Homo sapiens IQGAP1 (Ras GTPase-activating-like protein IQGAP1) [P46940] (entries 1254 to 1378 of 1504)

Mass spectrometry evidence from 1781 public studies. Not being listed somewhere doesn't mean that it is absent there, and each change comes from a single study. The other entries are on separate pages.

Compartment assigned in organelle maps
• cytosol  U2OS cells, THP-1 cells, A549 cells
• cytoplasm  MRC-5 cells, fibroblasts

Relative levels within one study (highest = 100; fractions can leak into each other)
• thyroid cancer cells 100, kidney cancer cell lines 80, central nervous system cancer cell lines 61, pleura cancer cell lines 60, down to autonomic ganglia cancer cell lines 19
• induced pluripotent stem cells 100, neural progenitor cells 46, cortical neurons 3
• Kupffer cells 100, hepatic stellate cells 67, liver sinusoidal endothelial cells 54, hepatocytes 5
• foreskin fibroblasts 100, induced pluripotent stem cells 34, embryoid bodies 23
• foreskin fibroblasts 100, embryonic stem cells 43, embryoid bodies 38
• foreskin fibroblasts 100, embryoid bodies 86, embryonic stem cells 54
• SEM cells cell surface 100, BEL-1 cells cell surface 82, BV-173 cells cell surface 78, KOPN-8 cells cell surface 74, down to EBV B lymphoblastoid cells cell surface 41
• ML-2 cells 100, RS4;11 cells 90, Mono-Mac-6 cells 75, MM1 cells 70, down to HEL92.1.7 cells 20
• G-361 cells 100, RPMI-7951 cells 96, SK-MEL-3 cells 73, SH-4 cells 69, down to A375 cells 45
• TALL-104 cells 100, SEM cells 62, KOPN-8 cells 58, ALL-SIL cells 57, down to KARPAS-45 cells 26
• MDA-MB-453 cells extracellular vesicles 100, ZR-75 cells extracellular vesicles 23, MCF7 cells extracellular vesicles 20, MDA-MB-231 cells extracellular vesicles 14
• foreskin fibroblasts 100, embryonic stem cells 58, 2102Ep cells 49
• HUVEC 100, iPSC-derived endothelial cells 68, induced pluripotent stem cells 25
• fractions of trophectoderm stem cells: extracellular vesicles 100, whole 52, nanovesicles 43
• CAL-33 cells 100, Jurkat cells 46, SK-N-AS cells 45, HEK293T cells 32
• stromal vascular fraction 100, white adipose tissue 59, adipocytes 49
• RPE1 cells 100, U2OS cells 57, HCT116 cells 55, HEK293T cells 35
• SNU-387 cells 100, PH5CH hepatocytes 35, HLF cells 32, PLC/PRF/5 cells 29, down to HepG2 cells 15
• LPS141 cells 100, NCI-H2030 cells 89, MCF7 cells 83, A431 cells 77, down to Jurkat cells 38
• Panc 10.05 cells 100, SW1990 cells 96, AsPC-1 cells 69, PANC-1 cells 55, down to MIA PaCa-2 cells 39
• GAMG cells 100, A549 cells 90, U2OS cells 57, Jurkat cells 43, down to LNCaP cells 18
• SNU-387 cells 100, PH5CH cells 35, PH5CH-LTm cells 33, HLF cells 32, down to HepG2 cells 15
• GIN31 cells 100, GIN28 cells 50, astrocytes 45, GIN8 cells 35
• PANC-1 and stellate cell co-culture 100, PANC-1 cells 97, pancreatic stellate cells 48
• CaOV3 cells 100, SK-OV-3 cells 99, KURAMOCHI cells 75, OVSAHO cells 64, down to A2780 cells 15
• fractions of neural stem cells: cytosol 100, whole 79, nucleus 29
• fractions of DiFi cells: extracellular vesicles 100, heavy extracellular vesicles 11, non-vesicular fraction 7
• MOLM-16 cells 100, K562 cells 66, NOMO-1 cells 46
• fractions of aorta: anion exchange early peak 100, anion exchange late peak 83, whole extract 49
• fractions of aorta: anion exchange late peak 100, whole extract 58, heparin cation exchange peak 41
• fractions of MDA-MB-231 cells: large extracellular vesicles 100, motile vesicles 55, blebbisomes 42, small extracellular vesicles 18

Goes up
• large extracellular vesicles isolated from blood plasma of healthy adults; 7 days storage vs immediate processing, citrate tube: 8-fold (n=3)
• human Calu-3 cells; SARS-CoV-2 infection (24 h) vs mock: 1.7-fold (n=3)
• engineered cardiac microtissues from human embryonic stem cell-derived cardiomyocytes and fibroblasts; hESC-macrophage engraftment vs no macrophages, day 3: 2.2-fold (n=7)
• engineered cardiac microtissues from human embryonic stem cell-derived cardiomyocytes and fibroblasts; hESC-macrophage engraftment vs no macrophages, day 14: 2-fold (n=9)
• embryoid bodies differentiated from human HS980 embryonic stem cells vs human HS980 embryonic stem cells; embryoid body differentiation vs undifferentiated stem cells: 1.6-fold (n=3)
• human GSC456 glioblastoma stem cells; YRDC knockdown vs control knockdown, both in high threonine medium: 1.4-fold (n=4)
• culture medium of human HaCaT keratinocytes; V8 protease (24 h) vs vehicle control: 2.7-fold (n=5)
• human HCT116 colorectal cancer cells; CSC-enriched spheroids in serum-free 3D culture vs adherent parental cells in serum-containing medium: 1.6-fold (n=3)
• mitochondria isolated from human HEK293 cells; GTPBP8 knockout vs wild type: 1.8-fold (n=3)
• extracellular vesicles from human HEK-293T cells; TSPAN2 overexpression vs CD63 overexpression: 2.1-fold (n=3)
• CD34-positive hematopoietic stem cells from mobilized peripheral blood of healthy donors, expanded in vitro; 14 days on 3D PDMS scaffolds vs day 0: 1.6-fold (n=4)
• immature hepatocytes (day 16 of differentiation) derived from human embryonic stem cells; HNF4A DNA-binding domain deletion vs wild type, at day 16: 2.4-fold (n=4)
• 3D spheroids of primary human hepatocytes; serum-free substitute vs fetal bovine serum at seeding, 1 week culture: 1.9-fold (n=4)
• human HFFF-TERT fibroblasts, cell-surface glycoprotein enrichment; vaccinia virus infection (18 h) vs mock: 1.6-fold (n=2)
• human H9 embryonic stem cell-derived induced neurons at day 20 of differentiation; ATG12 knockout vs wild type: 1.6-fold (n=4)
• decellularized extracellular matrix deposited by iPSC-derived cardiac fibroblasts; pro-fibrotic conditions (no bFGF, higher seeding density) vs control (bFGF): 1.9-fold (n=3)
• human iPSC-derived endothelial cells vs human induced pluripotent stem cells; iPSC-derived endothelial cells (day 21) vs undifferentiated iPSCs: 2.7-fold (n=3)
• human induced pluripotent stem cells differentiated into keratinocytes in culture; day 17 of differentiation vs day 0: 4.5-fold (n=5)
• human iPSC-derived (KOLF2.1J) neurons differentiated for 21 days; HSV-1 (MOI 1, 5 days) vs mock infection: 1.5-fold (n=3)
• human Ff-I01 iPSCs differentiated into hepatocyte-like cells in 2D culture; day 4 of differentiation vs day 0 iPSCs: 1.5-fold (n=2)
• human Ff-I01 iPSCs differentiated into hepatocyte-like cells in 2D culture; day 21 of differentiation vs day 0 iPSCs: 1.7-fold (n=3)
• lysosomes isolated by Lyso-IP from human K562 CRISPRi cells (total lysosomal extract); MYLIP knockdown vs non-targeting control: 1.5-fold (n=3)
• adjacent non-tumour kidney tissue from patients with chromophobe renal cell carcinoma; chromophobe renal cell carcinoma tumour vs adjacent healthy kidney tissue: 1.8-fold (n=10)
• formalin-fixed paraffin-embedded kidney explant tissue from humans; diabetic kidney disease vs non-diseased kidney: 1.8-fold (n=5)
• RIPA-soluble protein fraction of human liver tissue; severe alcohol-related hepatitis vs healthy liver: 3.5-fold (n=11)
• RIPA-soluble protein fraction of human liver tissue; alcohol-related cirrhosis vs healthy liver: 2.5-fold (n=11)
• RIPA-insoluble protein fraction of human liver tissue; severe alcohol-related hepatitis vs healthy liver: 3.9-fold (n=11)
• human LNCaP cells grown in charcoal-stripped serum medium; 10 nM R1881 vs ethanol vehicle: 1.8-fold (n=3)
• human MCF10A cells; TGF-β1 (10 days) vs untreated: 1.5-fold (n=2)
• mitochondria isolated from human MCF-7 cells; ruxolitinib vs untreated, both in hypoxia (1% O2): 2-fold
• human MCF7 breast cancer cells; long-term estrogen-deprived (LTED) cells in their own estrogen-free medium vs parental cells in normal medium: 1.5-fold (n=3)
• human MDA-MB-231 breast cancer cells; palbociclib (7 days) vs DMSO, in serum-containing medium: 1.4-fold (n=2)
• human MDA-MB-231 breast cancer cells; palbociclib (7 days) vs DMSO, serum-free medium for the last 24 h: 1.4-fold (n=3)
• serum-free culture medium of human MDA-MB-231 breast cancer cells; palbociclib (7 days) vs DMSO: 1.4-fold (n=3)
• human MDA-MB-231 triple-negative breast cancer cells; radioresistant vs parental (radiosensitive): 2-fold (n=3)
• neutrophil extracellular traps released by human blood neutrophils; PAR2 agonist AC 264613 (100 µM, 3 h) vs untreated: 3.3-fold (n=3)
• formalin-fixed paraffin-embedded pancreas tissue from people; pancreatic ductal adenocarcinoma vs normal: 1.9-fold (n=9)
• pancreatic cells differentiated in vitro from human embryonic stem cell line HUES8; day 59 duct-like organoids vs day 13 pancreatic progenitors: 1.6-fold (n=3)
• human SH-SY5Y neuroblastoma cells; FT671 vs DMSO, undifferentiated: 1.8-fold (n=3)
• human SH-SY5Y neuroblastoma cells; retinoic acid then retinoic acid plus TPA in 10% FBS for 6 days vs undifferentiated: 1.7-fold (n=3)
• human SH-SY5Y neuroblastoma cells; retinoic acid in 3% FBS for 6 days vs undifferentiated: 1.6-fold (n=3)
• human SUM159 breast cancer cells; MZ1-resistant vs parental: 1.6-fold (n=4)
• human SW1222 colorectal cancer cells; hypoxia vs normoxia, both at pH 6.4: 1.5-fold (n=3)
• human SW620 colorectal adenocarcinoma cells vs human SW480 colorectal adenocarcinoma cells; SW620 vs SW480 cells: 1.4-fold (n=3)
• laser-microdissected grey matter of temporal cortex from human post-mortem brain; semantic dementia vs non-demented controls: 2-fold (n=22)
• formalin-fixed paraffin-embedded testis biopsies from men with azoospermia; Sertoli cell only syndrome vs obstructive azoospermia with normal spermatogenesis: 3.1-fold (n=9)
• culture supernatant of human THP-1 cells; TNF plus cycloheximide (4 h) vs before treatment: 1.8-fold (n=4)
• PMA-differentiated human THP-1 macrophages vs human THP-1 cells; PMA-differentiated M0 macrophages vs undifferentiated THP-1 monocytes: 2-fold (n=3)
• human U1 promonocytic cells latently infected with HIV-1; prostratin vs untreated: 1.4-fold (n=3)
• extracellular vesicles from human U266 multiple myeloma cells vs extracellular vesicles from human MM.1s multiple myeloma cells; U266 EVs vs MM.1s EVs: 2.2-fold (n=3)
• urine of people in living kidney transplantation; recipients 4 weeks after transplantation vs donors before transplantation: 1.7-fold (n=23)
• human WERI-RB1 retinoblastoma cells; etoposide-resistant WERI-ETOR vs parental WERI-RB1: 1.6-fold (n=5)

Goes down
• human 22Rv1 prostate cancer cells vs human RWPE-1 benign prostate epithelial cells; 22Rv1 prostate cancer cells vs benign RWPE-1 cells, both in MEM: 5.1-fold (n=3)
• primary B cells isolated from human peripheral blood and cultured; EBV infection (2 days) vs uninfected: 1.5-fold (n=3)
• primary B cells isolated from human peripheral blood and cultured; EBV infection (4 days) vs uninfected: 1.6-fold (n=3)
• primary B cells isolated from human peripheral blood and cultured; EBV infection (7 days) vs uninfected: 1.6-fold (n=3)
• primary B cells isolated from human peripheral blood and cultured; EBV infection (14 days) vs uninfected: 1.5-fold (n=3)
• primary B cells isolated from human peripheral blood and cultured; EBV infection (28 days) vs uninfected: 1.7-fold (n=3)
• human bone marrow-derived mesenchymal stromal cells expanded in culture; adipogenic differentiation (14 days) vs undifferentiated: 1.6-fold (n=5)
• human bone marrow reticulocytes vs human circulating reticulocytes isolated from peripheral blood; bone marrow (immature) reticulocytes vs circulating reticulocytes: quantified only in circulating reticulocytes (n=4)
• human BT-549 breast cancer cells vs human MCF-10A breast epithelial cells; BT-549 triple-negative breast cancer cells vs non-tumorigenic MCF-10A cells: 1.5-fold (n=9)
• human carotid artery tissue; atheromatous plaque vs healthy artery: quantified only in Healthy (n=5)
• human cerebral organoids derived from stem cells; day 25 vs day 0 of differentiation: 1.5-fold (n=4)
• human cerebral organoids derived from stem cells; day 43 vs day 0 of differentiation: 1.5-fold (n=4)
• human cerebral organoids derived from stem cells; day 70 vs day 0 of differentiation: 1.6-fold (n=4)
• human cerebral organoids derived from stem cells; day 120 vs day 0 of differentiation: 1.5-fold (n=4)
• cortical neurons differentiated from human induced pluripotent stem cells vs neural progenitor cells differentiated from human induced pluripotent stem cells; neurons vs neural progenitor cells: 11-fold (n=6)
• 10-week cortical organoids differentiated from human induced pluripotent stem cells vs human induced pluripotent stem cells (UCLiOO017-A-1 line); cortical organoids (IDMA medium) vs undifferentiated iPSCs: 25-fold (n=3)
• 10-week cortical organoids differentiated from human induced pluripotent stem cells vs human induced pluripotent stem cells (UCLiOO017-A-1 line); cortical organoids (BrainPhys medium) vs undifferentiated iPSCs: 26-fold (n=3)
• human neural stem cells differentiated in culture for 14 days vs human neural stem cells in culture; 14 days of differentiation (PBS) vs undifferentiated: 1.9-fold (n=3)
• human neocortex-derived neuroepithelial stem cell cultures; 120 days of differentiation vs undifferentiated stem cells: 1.6-fold (n=2)
• adipocytes differentiated in culture from stromal vascular fraction cells of human subcutaneous adipose tissue; rosiglitazone vs solvent control: 1.5-fold (n=7)
• embryoid bodies differentiated from human hi12 iPSCs vs human hi12 induced pluripotent stem cells; embryoid bodies vs iPSCs: 1.5-fold (n=3)
• laser-microdissected epithelial cells from human fallopian tube lesions and high-grade serous carcinoma; invasive carcinoma vs FOXJ1-negative epithelium: 1.7-fold (n=6)
• human HEK293T cells; cysteine-free medium vs complete medium (24 h): 1.8-fold (n=4)
• human HFE145 gastric epithelial cells; IQGAP1 knockout vs parental: 91-fold (n=4)
• human HT-29 colorectal adenocarcinoma cells; 50 µM mitragynine (24 h) vs DMSO vehicle: 1.6-fold (n=5)
• human hiPSC-derived Ngn2-induced neurons vs human hiPSCs; Ngn2-induced neurons (18 days) vs hiPSCs: 3.3-fold (n=2)
• H9 human embryonic stem cells differentiating into induced neurons by NGN2 induction; day 4 vs day 0 of neuronal differentiation: 1.9-fold (n=2)
• H9 human embryonic stem cells differentiating into induced neurons by NGN2 induction; day 6 vs day 0 of neuronal differentiation: 2.7-fold (n=2)
• H9 human embryonic stem cells differentiating into induced neurons by NGN2 induction; day 8 vs day 0 of neuronal differentiation: 3.3-fold (n=2)
• H9 human embryonic stem cells differentiating into induced neurons by NGN2 induction; day 10 vs day 0 of neuronal differentiation: 4.6-fold (n=2)
• H9 human embryonic stem cells differentiating into induced neurons by NGN2 induction; day 12 vs day 0 of neuronal differentiation: 6.5-fold (n=2)
• human iPSC-derived cells carrying doxycycline-inducible NGN2, cultured feeder-free; day 7 of neuronal induction vs undifferentiated iPSCs: 2.6-fold (n=3)
• human iPSC-derived cells carrying doxycycline-inducible NGN2, cultured feeder-free; day 14 of neuronal induction vs undifferentiated iPSCs: 5.3-fold (n=3)
• human induced pluripotent stem cells 201B7 vs human dermal fibroblasts HDF1388 in culture; iPSC 201B7 vs parental dermal fibroblasts: 3-fold (n=3)
• human iPSC-derived cardiomyocytes; day 60 vs day 5 of maturation, wild type: 9.5-fold (n=3)
• human induced pluripotent stem cells differentiated into keratinocytes in culture; passage 0 vs day 17 of differentiation: 1.7-fold (n=5)
• human KOLF2.1J iPSCs differentiated into neurons in culture; day 3 of neuronal differentiation vs undifferentiated iPSCs: 1.8-fold (n=5)
• human KOLF2.1J iPSCs differentiated into neurons in culture; day 7 of neuronal differentiation vs undifferentiated iPSCs: 5.7-fold (n=5)
• human KOLF2.1J iPSCs differentiated into neurons in culture; day 10 of neuronal differentiation vs undifferentiated iPSCs: 14-fold (n=5)
• human KOLF2.1J iPSCs differentiated into neurons in culture; day 14 of neuronal differentiation vs undifferentiated iPSCs: 30-fold (n=5); this study has 2 more such comparisons